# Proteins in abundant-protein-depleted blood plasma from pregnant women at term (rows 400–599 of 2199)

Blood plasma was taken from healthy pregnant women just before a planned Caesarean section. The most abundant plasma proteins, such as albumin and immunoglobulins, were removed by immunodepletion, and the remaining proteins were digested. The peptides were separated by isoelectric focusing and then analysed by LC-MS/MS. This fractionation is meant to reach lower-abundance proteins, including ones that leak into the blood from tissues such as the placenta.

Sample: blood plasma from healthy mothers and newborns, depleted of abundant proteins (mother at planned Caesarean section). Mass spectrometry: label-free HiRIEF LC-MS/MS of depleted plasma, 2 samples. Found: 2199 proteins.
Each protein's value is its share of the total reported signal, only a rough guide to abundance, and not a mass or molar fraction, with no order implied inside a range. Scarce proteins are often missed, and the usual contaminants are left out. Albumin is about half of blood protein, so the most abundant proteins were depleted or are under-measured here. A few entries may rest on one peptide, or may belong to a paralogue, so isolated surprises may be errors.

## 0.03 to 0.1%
symbol	protein
ADGRF5	Adhesion G protein-coupled receptor F5
ADIPOQ	Adiponectin
ALDOA	aldolase A, fructose-bisphosphate
B3GNT2	N-acetyllactosaminide beta-1,3-N-acetylglucosaminyltransferase 2
BIN2	Bridging integrator 2
BLVRB	Flavin reductase (NADPH)
C1QC	Complement C1q subcomponent subunit C
CAVIN2	Caveolae-associated protein 2
CLSTN1	Calsyntenin-1
CNN2	calponin 2
COLEC10	Collectin-10
CR2	Complement receptor type 2
CSPG4	Chondroitin sulfate proteoglycan 4
CTBS	Di-N-acetylchitobiase
DAG1	Dystroglycan 1
DBN1	drebrin 1
ERAP1	Endoplasmic reticulum aminopeptidase 1
GAA	Lysosomal alpha-glucosidase
GGT5	Glutathione hydrolase 5 proenzyme
GPD1	Glycerol-3-phosphate dehydrogenase [NAD(+)], cytoplasmic
GUCY1B3	guanylate cyclase 1, soluble, beta 3
HEXA	hexosaminidase A (alpha polypeptide)
HSP90AA1	Heat shock protein HSP 90-alpha
ICAM2	intercellular adhesion molecule 2
IGDCC4	Immunoglobulin superfamily DCC subclass member 4
IGF2	insulin-like growth factor 2
IGHG1	immunoglobulin heavy constant gamma 1 (G1m marker)
IGHG2	Immunoglobulin heavy constant gamma 2
IGHV1OR15-1	immunoglobulin heavy variable 1/OR15-1 (non-functional)
IGKV3-20	Immunoglobulin kappa variable 3-20
IL6ST	interleukin 6 signal transducer
KDR	Vascular endothelial growth factor receptor 2
LAMB2	Laminin subunit beta-2
LAMC1	Laminin subunit gamma-1
LEP	Leptin
LILRA2	leukocyte immunoglobulin-like receptor, subfamily A (with TM domain), member 2
MANBA	mannosidase, beta A, lysosomal
MMP3	Stromelysin-1
MRC2	C-type mannose receptor 2
MYOM3	Myomesin-3
NUCB1	Nucleobindin-1
PCDH1	Protocadherin-1
PDGFRB	Platelet-derived growth factor receptor beta
PSG9	pregnancy specific beta-1-glycoprotein 9
PTPRM	protein tyrosine phosphatase, receptor type, M
SAA1	Serum amyloid A-1 protein
SLC38A10	Solute carrier family 38 member 10
SLC39A10	solute carrier family 39 (zinc transporter), member 10
SOD1	Superoxide dismutase [Cu-Zn]
SSC5D	Soluble scavenger receptor cysteine-rich domain-containing protein SSC5D
YWHAQ	14-3-3 protein theta

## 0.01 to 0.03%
symbol	protein
ACTC1	Actin, alpha cardiac muscle 1
ADAM17	ADAM metallopeptidase domain 17
ADGRG6	Adhesion G-protein coupled receptor G6
ALDH1A1	Aldehyde dehydrogenase 1A1
ALPP	Alkaline phosphatase, placental type
AMICA1	adhesion molecule, interacts with CXADR antigen 1
ARHGAP1	Rho GTPase-activating protein 1
ARHGAP18	Rho GTPase-activating protein 18
ASGR2	Asialoglycoprotein receptor 2
ASL	Argininosuccinate lyase
BGN	Biglycan
BHMT	Betaine--homocysteine S-methyltransferase 1
BMP1	Bone morphogenetic protein 1
BOC	Brother of CDO
BPGM	Bisphosphoglycerate mutase
C1QA	Complement C1q subcomponent subunit A
C6orf120	UPF0669 protein C6orf120
CADM1	cell adhesion molecule 1
CAMP	cathelicidin antimicrobial peptide
CAND1	Cullin-associated NEDD8-dissociated protein 1
CANX	Calnexin
CAPN1	Calpain-1 catalytic subunit
CAT	Catalase
CD274	Programmed cell death 1 ligand 1
CECR1	cat eye syndrome chromosome region, candidate 1
CGA	glycoprotein hormones, alpha polypeptide
CILP2	Cartilage intermediate layer protein 2
CKM	Creatine kinase M-type
CLEC3B	Tetranectin
COL12A1	Collagen alpha-1(XII) chain
COL1A1	Collagen alpha-1(I) chain
CPAMD8	C3 and PZP-like alpha-2-macroglobulin domain-containing protein 8
CRNN	Cornulin
CTRB2	chymotrypsinogen B2
CTSH	cathepsin H
DKK3	Dickkopf-related protein 3
DSP	Desmoplakin
EEF1G	Elongation factor 1-gamma
EIF5A	eukaryotic translation initiation factor 5A
ENSP00000477756	
EPHA4	EPH receptor A4
ERAP2	Endoplasmic reticulum aminopeptidase 2
ESD	S-formylglutathione hydrolase
FABP5	Fatty acid-binding protein 5
FABP6	Gastrotropin
FARS2	phenylalanyl-tRNA synthetase 2, mitochondrial
FAT1	Protocadherin Fat 1
FBLN2	Fibulin-2
FCRL5	Fc receptor-like protein 5
FLNB	Filamin-B
FREM2	FRAS1-related extracellular matrix protein 2
GALNT6	Polypeptide N-acetylgalactosaminyltransferase 6
GBE1	1,4-alpha-glucan-branching enzyme
GP5	Platelet glycoprotein V
GP6	Platelet glycoprotein VI
GRN	Progranulin
GSS	glutathione synthetase
GSTO1	Glutathione S-transferase omega-1
GXYLT1	Glucoside xylosyltransferase 1
HLA-DRA	HLA class II histocompatibility antigen, DR alpha chain
IGFBP2	Insulin-like growth factor-binding protein 2
IGFBP4	Insulin-like growth factor-binding protein 4
IGHG3	immunoglobulin heavy constant gamma 3 (G3m marker)
IGHV3-30	Immunoglobulin heavy variable 3-30
IGHV3-74	Immunoglobulin heavy variable 3-74
IGKV1D-13	Immunoglobulin kappa variable 1D-13
IGKV1D-8	Immunoglobulin kappa variable 1D-8
IGKV3-11	immunoglobulin kappa variable 3-11
INHBA	Inhibin beta A chain
INHBC	Inhibin beta C chain
ITGA2B	Integrin alpha-IIb
ITIH4	Inter-alpha-trypsin inhibitor heavy chain H4
JAG1	Protein jagged-1
KIF2A	kinesin heavy chain member 2A
KNG1	Kininogen-1
KPNB1	Importin subunit beta-1
KRT19	keratin 19, type I
L1CAM	Neural cell adhesion molecule L1
LAMP1	Lysosome-associated membrane glycoprotein 1
LDHB	L-lactate dehydrogenase B chain
LGALS3BP	Galectin-3-binding protein
LTA4H	Leukotriene A-4 hydrolase
LTBP1	Latent-transforming growth factor beta-binding protein 1
LTF	lactotransferrin
MAN2A1	Alpha-mannosidase 2
MARCO	Macrophage receptor MARCO
MET	Hepatocyte growth factor receptor
MGAT5	Alpha-1,6-mannosylglycoprotein 6-beta-N-acetylglucosaminyltransferase A
MSLN	Mesothelin
MSN	Moesin
MYH9	Myosin-9
NAPRT	Nicotinate phosphoribosyltransferase
NCAM1	Neural cell adhesion molecule 1
NECTIN3	Nectin-3
NENF	Neudesin
NEO1	Neogenin
NHLRC3	NHL repeat containing 3
NPEPPS	aminopeptidase puromycin sensitive
NRCAM	Neuronal cell adhesion molecule
NUDT5	ADP-sugar pyrophosphatase
OAF	Out at first protein homolog
OGN	Mimecan
OMD	Osteomodulin
OSBPL11	Oxysterol-binding protein-related protein 11
PABPC1	poly(A) binding protein, cytoplasmic 1
PAEP	progestagen-associated endometrial protein
PARK7	Parkinson disease protein 7
PDIA3	Protein disulfide-isomerase A3
PF4	Platelet factor 4
PFKL	ATP-dependent 6-phosphofructokinase, liver type
PFN1	Profilin-1
PGAP6	Post-GPI attachment to proteins factor 6
PGLYRP1	Peptidoglycan recognition protein 1
PKM	Pyruvate kinase PKM
PLA2G7	Platelet-activating factor acetylhydrolase
PLXNB1	Plexin-B1
PLXNB2	Plexin-B2
PON3	Serum paraoxonase/lactonase 3
POSTN	Periostin
PPM1L	Protein phosphatase 1L
PRCP	Lysosomal Pro-X carboxypeptidase
PROCR	Endothelial protein C receptor
PROZ	Vitamin K-dependent protein Z
PSMA3	Proteasome subunit alpha type-3
PSMA5	Proteasome subunit alpha type-5
PTGDS	Prostaglandin-H2 D-isomerase
PTPRJ	Receptor-type tyrosine-protein phosphatase eta
RAD23A	UV excision repair protein RAD23 homolog A
RCN1	Reticulocalbin-1
RELN	Reelin
RNASE4	Ribonuclease 4
RNASET2	ribonuclease T2
ROBO1	Roundabout homolog 1
ROBO4	Roundabout homolog 4
S100A4	Protein S100-A4
SELE	E-selectin
SERPINB2	Plasminogen activator inhibitor 2
SERPINB9	Serpin B9
SNED1	Sushi, nidogen and EGF-like domain-containing protein 1
SPINK5	Serine protease inhibitor Kazal-type 5
TF	transferrin
TIE1	Tyrosine-protein kinase receptor Tie-1
TKT	Transketolase
TMSB4X	Thymosin beta-4
TTC1	tetratricopeptide repeat domain 1
TWSG1	Twisted gastrulation protein homolog 1
VSIG4	V-set and immunoglobulin domain-containing protein 4
YWHAG	14-3-3 protein gamma
YWHAH	14-3-3 protein eta